## Bacteroides thetaiotaomicron AAA-ATPase_like domain-containing protein (BT_4445)

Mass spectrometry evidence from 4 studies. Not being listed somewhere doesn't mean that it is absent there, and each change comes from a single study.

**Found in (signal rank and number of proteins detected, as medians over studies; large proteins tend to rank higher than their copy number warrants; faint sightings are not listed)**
cultured cells (Bacteroides thetaiotaomicron with Agathobacter rectalis) | #200 of 2000 (1 study)
cultured cells | #630 of 2000 (3 studies, 180 to 1200)

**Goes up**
egg-white protein vs glucose as sole carbon source [Bacteroides thetaiotaomicron VPI-5482 cultures in minimal medium]: 2.4× (n=3)
mucin vs glucose as sole carbon source [Bacteroides thetaiotaomicron VPI-5482 cultures in minimal medium]: 2.4× (n=3)
soy protein vs glucose as sole carbon source [Bacteroides thetaiotaomicron VPI-5482 cultures in minimal medium]: 2.4× (n=3)